Candida albicans ERG4 – Delta(24(24(1)))-sterol reductase [A0A1D8PJ25]

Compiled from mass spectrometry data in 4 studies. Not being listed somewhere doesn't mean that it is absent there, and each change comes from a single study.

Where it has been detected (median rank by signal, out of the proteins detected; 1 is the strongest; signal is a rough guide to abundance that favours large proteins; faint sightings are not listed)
  cultured cells; rank 1600 of 3600 (3 studies, 420 to 2000)
  bone marrow-derived macrophages (Mus musculus with Candida albicans); rank 3700 of 9300 (1 study)

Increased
  Candida albicans SC5314 cells | Spider medium vs YNB minimal medium | 2.6-fold (n=4)